NBAS subunit of NRZ tethering complex (NBAS) in Homo sapiens (entries 1 to 222 of 666)

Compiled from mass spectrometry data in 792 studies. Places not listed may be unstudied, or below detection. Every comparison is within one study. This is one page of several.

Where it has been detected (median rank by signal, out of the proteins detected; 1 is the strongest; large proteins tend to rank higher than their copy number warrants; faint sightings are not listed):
- proximal tubular epithelial cells: no. 360 of 6400 (1 study)
- D283 Med cells: no. 470 of 9600 (1 study)
- osteoblasts: no. 420 of 7100 (1 study)
- THP-1 macrophages (Homo sapiens with Vaccinia virus): no. 490 of 7200 (1 study)
- NCI-H929 cells: no. 540 of 8500 (1 study)
- MRC-5 cells (Homo sapiens with Simian adenovirus Y25 with Severe acute respiratory syndrome coronavirus 2): no. 460 of 5900 (1 study)
- fibroblasts (Homo sapiens with Human betaherpesvirus 5): no. 540 of 6900 (1 study)
- iPSC-derived neural cells: no. 590 of 8300 (1 study)
- testis: no. 500 of 5700 (1 study)
- ARPE-19 cells: no. 620 of 8300 (1 study)
- fibroblasts (Homo sapiens with Murine respirovirus): no. 620 of 7300 (1 study)
- pleura: no. 550 of 5500 (1 study)
- placenta barrier model: no. 640 of 7000 (1 study)
- JJN-3 cells: no. 700 of 8400 (1 study)
- iPSC-derived neuronal cells: no. 680 of 7600 (1 study)
- renal proximal tubular epithelial cells: no. 690 of 7500 (1 study)
- renal proximal tubular epithelial cells (Homo sapiens with BK polyomavirus): no. 730 of 7500 (1 study)
- osteosarcoma cells: no. 710 of 7100 (1 study)
- kidney tubular epithelial cells: no. 850 of 9200 (1 study)
- TEX cells: no. 750 of 6800 (1 study)
- valve interstitial cells: no. 800 of 7600 (1 study)
- urothelial cells (Homo sapiens with BK polyomavirus): no. 810 of 7500 (1 study)
- giant cell tumor of bone cells: no. 800 of 7000 (1 study)
- 1BR3-hTERT cells: no. 830 of 7400 (1 study)
- HFFF2 cells: no. 790 of 6700 (1 study)
- urothelial cells: no. 840 of 7500 (1 study)
- HFFF2 cells (Homo sapiens with Human betaherpesvirus 5): no. 820 of 6800 (1 study)
- KBM-7 cells: no. 880 of 7500 (1 study)
- mesangial cells: no. 840 of 6800 (1 study)
- astrocytes: no. 780 of 5600 (1 study)
- N/TERT-1 keratinocytes: no. 900 of 6900 (1 study)
- foreskin fibroblasts: no. 930 of 7200 (1 study)
- OCI-Ly1 cells: no. 980 of 7900 (1 study)
- NALM-6 cells: no. 1000 of 8100 (1 study)
- iPSC-derived midbrain progenitor cells: no. 920 of 6700 (1 study)
- astrocytes (Homo sapiens with Human immunodeficiency virus 1 with Severe acute respiratory syndrome coronavirus 2): no. 840 of 5600 (1 study)
- GSC456 glioblastoma stem cells: no. 960 of 7000 (1 study)
- TIG-3 cells: no. 950 of 6700 (1 study)
- SK-BR-3 cells: no. 890 of 5600 (1 study)
- astrocytes (Homo sapiens with Severe acute respiratory syndrome coronavirus 2): no. 920 of 5600 (1 study)
- H460 cells: no. 1000 of 6500 (1 study)
- HFFF-TERT fibroblasts (Homo sapiens with Human betaherpesvirus 5): no. 1000 of 7000 (2 studies, 560 to 1500)
- BT-20 cells: no. 1200 of 8100 (1 study)
- ovarian clear cell carcinoma cells: no. 1000 of 6100 (1 study)
- LM2 cells: no. 1100 of 7400 (1 study)
- HLE-B3 cells: no. 940 of 4600 (1 study)
- lentoid bodies: no. 1300 of 8700 (1 study)
- HFFF-TERT fibroblasts: no. 1200 of 6900 (2 studies, 1000 to 1300)
- bone marrow mesenchymal stem cells: no. 1100 of 5500 (2 studies, 490 to 1700)
- fibroblasts (Homo sapiens with human cytomegalovirus): no. 1200 of 6600 (1 study)
- iPSC-derived cardioids: no. 980 of 4600 (1 study)
- organotypic epidermis: no. 1200 of 6700 (1 study)
- MDA-MB-231-LM2 cells: no. 1100 of 5600 (1 study)
- white matter: no. 1300 of 6900 (1 study)
- HFFF-TERT fibroblasts (Homo sapiens with Vaccinia virus): no. 1300 of 6900 (2 studies, 1100 to 1500)
- synovial membrane: no. 1300 of 7000 (1 study)
- mesenchymal stem cells: no. 1300 of 6900 (2 studies, 1000 to 1600)
- HT-1080 cells: no. 1500 of 8500 (2 studies, 1400 to 1500)
- nasal mucosa: no. 1000 of 4000 (1 study)
- OV231 cells: no. 1400 of 7200 (1 study)
- SU.86.86 cells: no. 1400 of 7900 (1 study)
- cultured cancer cells: no. 1500 of 8300 (1 study)
- retinal pigment epithelium: no. 1400 of 7100 (1 study)
- LS180 cells: no. 1700 of 11000 (1 study)
- RH36 cells: no. 1100 of 4300 (1 study)
- TT cells: no. 1500 of 8100 (1 study)
- peripheral blood mononuclear cells: no. 1300 of 6100 (4 studies, 1200 to 4200)
- A549 cells (Homo sapiens with Human adenovirus C serotype 5): no. 1300 of 5600 (1 study)
- head and neck squamous cell carcinoma tumor: no. 1600 of 9200 (1 study)
- cervical squamous cell carcinoma cells: no. 1300 of 6300 (1 study)
- SNU-423 cells: no. 1400 of 6600 (1 study)
- midbrain organoids: no. 1400 of 6300 (1 study)
- hepatic stellate cells: no. 1400 of 6400 (1 study)
- lung microvascular endothelial cells: no. 1200 of 4600 (1 study)
- acute myeloid leukemia cells: no. 1100 of 4300 (1 study)
- prefrontal cortex: no. 1600 of 8500 (1 study)
- Ewing sarcoma xenograft tumors (Homo sapiens with Mus musculus): no. 1300 of 5600 (1 study)
- A549-ACE2 cells: no. 1400 of 6300 (1 study)
- DKFZ-BT40 cells: no. 1300 of 5600 (1 study)
- liver sinusoidal endothelial cells: no. 1500 of 6800 (1 study)
- cultured breast cell line: no. 1500 of 6900 (1 study)
- blood platelets: no. 1100 of 3700 (2 studies, 1000 to 1200)
- fibroblasts: no. 1500 of 7000 (4 studies, 600 to 2900)
- Huh7 cells (Homo sapiens with MERS coronavirus): no. 1500 of 6900 (1 study)
- DKFZ-BT66 cells: no. 1400 of 5700 (1 study)
- A549-ACE2 cells (Homo sapiens with Severe acute respiratory syndrome coronavirus 2): no. 1500 of 6300 (1 study)
- SK-MEL-28 cells: no. 2000 of 11000 (1 study)
- iPSC-derived retinal pigment epithelium: no. 1700 of 7600 (1 study)
- embryoid bodies: no. 1600 of 7200 (1 study)
- MRC-5 cells: no. 1300 of 4700 (2 studies, 470 to 2200)
- 1321N1 cells: no. 2000 of 11000 (1 study)
- BT-549 cells: no. 1700 of 7200 (2 studies, 1200 to 2100)
- induced neurons: no. 1700 of 7600 (3 studies, 1200 to 2500)
- Huh7 cells (Homo sapiens with SARS coronavirus): no. 1600 of 6500 (1 study)
- A-498 cells: no. 1700 of 7400 (1 study)
- pericytes: no. 1600 of 6500 (1 study)
- U1 cells (Homo sapiens with Human immunodeficiency virus 1): no. 1600 of 6400 (1 study)
- iPSC-derived astrocytes (Homo sapiens with JC polyomavirus): no. 1800 of 7600 (1 study)
- LS1034 cells: no. 1800 of 7900 (1 study)
- NCI-H1568 cells: no. 1700 of 7200 (1 study)
- perirhinal cortex: no. 1400 of 4900 (1 study)
- craniopharyngioma: no. 1200 of 3600 (1 study)
- kidney cortex: no. 1400 of 4600 (2 studies, 1300 to 1500)
- PEO1 cells: no. 1700 of 6300 (1 study)
- HFFF-TERT fibroblasts (Homo sapiens with human cytomegalovirus): no. 1600 of 5800 (1 study)
- cancer-associated fibroblasts: no. 1700 of 6700 (2 studies, 850 to 2600)
- honeycomb cyst airway: no. 1300 of 3500 (1 study)
- Hep3B2.1-7 cells: no. 1700 of 6600 (1 study)
- Ramos cells: no. 1700 of 6700 (2 studies, 1200 to 2200)
- Hs 578T cells: no. 1600 of 5600 (2 studies, 600 to 2600)
- synovial fibroblasts: no. 1600 of 6000 (1 study)
- liver spheroids: no. 1600 of 5900 (1 study)
- kidney tubulointerstitium: no. 1800 of 6800 (1 study)
- Huh7 cells (Homo sapiens with Severe acute respiratory syndrome coronavirus 2): no. 1900 of 7600 (1 study)
- esophagus: no. 1600 of 5800 (3 studies, 680 to 3200)
- Tig120 fibroblasts: no. 1300 of 3500 (1 study)
- bone marrow plasma cells: no. 1700 of 5900 (1 study)
- Caco-2 cells (Homo sapiens with Severe acute respiratory syndrome coronavirus 2): no. 1800 of 6300 (2 studies, 1500 to 2000)
- pancreatic neuroendocrine neoplasm: no. 1800 of 7000 (1 study)
- COR-L24 cells: no. 2100 of 8500 (1 study)
- ME-1 cells: no. 1700 of 5800 (1 study)
- T47D cells: no. 1700 of 5700 (4 studies, 1100 to 3700)
- bone marrow stromal stem cells: no. 1400 of 3700 (1 study)
- AsPC-1 cells: no. 1900 of 6700 (1 study)
- K562 cells: no. 1900 of 6900 (17 studies, middle half 1400 to 2800)
- bladder cancer cell lines: no. 1600 of 4900 (1 study)
- MDA-MB-435 cells: no. 1000 of 2000 (1 study)
- differentiated neural progenitor cells: no. 1800 of 5900 (1 study)
- endothelial cells: no. 1500 of 4300 (1 study)
- HFF-1 cells (Homo sapiens with Human betaherpesvirus 5): no. 1600 of 5100 (1 study)
- hepatocyte spheroids: no. 1300 of 3400 (2 studies, 830 to 1800)
- Calu-3 cells (Homo sapiens with Severe acute respiratory syndrome coronavirus 2): no. 2000 of 7400 (3 studies, 1800 to 4900)
- KYSE-270 cells: no. 2100 of 8300 (1 study)
- skeletal muscle myotubes: no. 1400 of 3400 (2 studies, 570 to 2200)
- hepatocytes: no. 1500 of 4100 (7 studies, 650 to 1900)
- AML blasts: no. 1800 of 5800 (2 studies, 1500 to 2100)
- GAMG cells: no. 1900 of 6600 (1 study)
- embryonic stem cells: no. 2000 of 7200 (5 studies, 1600 to 4400)
- Panc 10.05 cells: no. 1800 of 5500 (1 study)
- Ewing sarcoma cells: no. 2000 of 7300 (1 study)
- Kasumi-1 cells: no. 1700 of 5200 (2 studies, 1200 to 2300)
- brain organoids (Homo sapiens with Oropouche virus): no. 1700 of 5200 (1 study)
- dermal microvascular endothelial cells: no. 2000 of 6700 (2 studies, 1300 to 2700)
- CD34+ hematopoietic stem/progenitor cells: no. 2000 of 7000 (1 study)
- myotubes: no. 1700 of 4800 (1 study)
- exocrine pancreas parenchyma: no. 1900 of 5900 (1 study)
- HSMM-C3 cells: no. 1600 of 4100 (1 study)
- CA1 region of hippocampus: no. 1800 of 5300 (1 study)
- NB1 cells: no. 2300 of 8300 (2 studies, 830 to 3700)
- BJ fibroblasts: no. 1300 of 2500 (1 study)
- gastric cancer cell lines: no. 2200 of 7500 (1 study)
- SCC13 cells: no. 1700 of 4400 (1 study)
- skin-derived mast cells: no. 1600 of 4100 (1 study)
- pericytes (Homo sapiens with Severe acute respiratory syndrome coronavirus 2): no. 2100 of 6500 (1 study)
- A549 cells (Homo sapiens with Simian adenovirus Y25 with Severe acute respiratory syndrome coronavirus 2): no. 2000 of 6400 (1 study)
- pericytes (Homo sapiens with Human immunodeficiency virus 1 with Severe acute respiratory syndrome coronavirus 2): no. 2100 of 6500 (1 study)
- subcutaneous adipose tissue: no. 1600 of 3900 (1 study)
- blood: no. 1500 of 3400 (1 study)
- 293T cells: no. 2200 of 7600 (1 study)
- H4 cells: no. 1900 of 5100 (1 study)
- pancreatic islets: no. 2000 of 5800 (2 studies, 900 to 3100)
- U-937 cells: no. 2000 of 6100 (4 studies, 1200 to 2800)
- 293T cells (Homo sapiens with Severe acute respiratory syndrome coronavirus 2): no. 2300 of 7600 (1 study)
- SaOS-2 cells: no. 2200 of 7000 (1 study)
- induced hepatocytes: no. 2000 of 5900 (1 study)
- adipocytes: no. 1600 of 3700 (2 studies, 1500 to 1700)
- T-ALL cells: no. 1800 of 4800 (2 studies, 1400 to 2200)
- SUM159PT cells: no. 2100 of 6000 (4 studies, 840 to 3100)
- iPSC-derived endothelial cells: no. 2200 of 6700 (1 study)
- HaCaT cells (Homo sapiens with Human alphaherpesvirus 1): no. 2000 of 5800 (1 study)
- HEL92.1.7 cells: no. 2000 of 5800 (1 study)
- platelets: no. 1600 of 3500 (4 studies, 110 to 2100)
- blood outgrowth endothelial cells: no. 2400 of 8300 (1 study)
- HBLAK cells: no. 1300 of 2400 (1 study)
- glioblastoma cells: no. 2300 of 7200 (3 studies, 1200 to 2600)
- heart left ventricle: no. 1800 of 4300 (4 studies, 1400 to 2300)
- AML cells: no. 2100 of 5800 (4 studies, 1100 to 3200)
- colorectal cancer organoids: no. 2100 of 6300 (2 studies, 1900 to 2300)
- HMy2.C1R cells: no. 2400 of 7700 (1 study)
- MCF-7 cells: no. 2300 of 7000 (14 studies, middle half 1600 to 3900)
- skin mast cells: no. 1500 of 2900 (1 study)
- myospheres: no. 1300 of 2500 (1 study)
- peripheral blood leukemia cells: no. 2000 of 5600 (3 studies, 1600 to 2300)
- liver: no. 1900 of 4900 (13 studies, middle half 1200 to 2400)
- MOLT-4 cells: no. 2100 of 5600 (2 studies, 2000 to 2100)
- enteroids: no. 2200 of 6300 (1 study)
- pancreas: no. 2200 of 6200 (3 studies, 1600 to 2400)
- T2 cells: no. 1900 of 4700 (1 study)
- MDA-MB-468 cells: no. 2200 of 6200 (4 studies, 1000 to 2700)
- glioma stem cells: no. 2600 of 8500 (2 studies, 1700 to 3500)
- IMR-32 cells: no. 1600 of 3200 (1 study)
- U2OS cells: no. 2400 of 7400 (9 studies, middle half 1400 to 3600)
- meibomian gland carcinoma cells: no. 1700 of 3800 (1 study)
- cortical organoids: no. 2000 of 4900 (3 studies, 1400 to 2200)
- iPSC-derived astrocytes: no. 2300 of 6800 (4 studies, 1400 to 2700)
- RPMI-8226 cells: no. 2200 of 6200 (2 studies, 1900 to 2500)
- pancreatic tumor: no. 2600 of 8200 (2 studies, 1800 to 3400)
- HL-60 cells: no. 2100 of 5700 (3 studies, 890 to 2200)
- mammary xenograft tumor (Homo sapiens with Mus musculus): no. 2600 of 8100 (1 study)
- cerebral organoids: no. 2400 of 6800 (5 studies, 1300 to 4600)
- medulloblastoma tumor: no. 2600 of 8300 (1 study)
- iPSC-derived cardiac cells: no. 2400 of 6800 (1 study)
- prostate tumor orthograft (Homo sapiens with Mus musculus): no. 1600 of 3000 (1 study)
- ReN-derived astrocytes: no. 1400 of 2300 (1 study)
- soleus muscle: no. 2000 of 4700 (2 studies, 1700 to 2300)
- H1299 cells: no. 2500 of 7300 (3 studies, 200 to 3100)
- HUVEC: no. 2400 of 6500 (5 studies, 2200 to 3200)
- OVCAR-3 cells: no. 2700 of 8700 (2 studies, 1900 to 3500)
- LNCaP AI cells: no. 2400 of 6700 (1 study)
- NCI-H292 cells: no. 2300 of 6000 (1 study)
- bone marrow mesenchymal stromal cells: no. 2000 of 4800 (2 studies, 1700 to 2400)
- Caco-2 cells: no. 2300 of 6300 (2 studies, 1900 to 2700)
- A549-hACE2 cells: no. 2400 of 6700 (1 study)
- circulating osteoprogenitor cells: no. 1600 of 2900 (1 study)
- myoblasts: no. 1700 of 3400 (1 study)
- Jurkat cells: no. 2500 of 7000 (10 studies, middle half 1700 to 3100)
- PSN1 cells: no. 2800 of 8900 (1 study)
- SK-N-BE(2) cells (Homo sapiens with Human alphaherpesvirus 3): no. 2200 of 5600 (1 study)
- Ishikawa cells: no. 2400 of 6800 (1 study)
- medulloblastoma: no. 2600 of 7700 (2 studies)
- SW1463 cells: no. 2800 of 8600 (1 study)
- adipose tissue mast cells: no. 1600 of 3000 (1 study)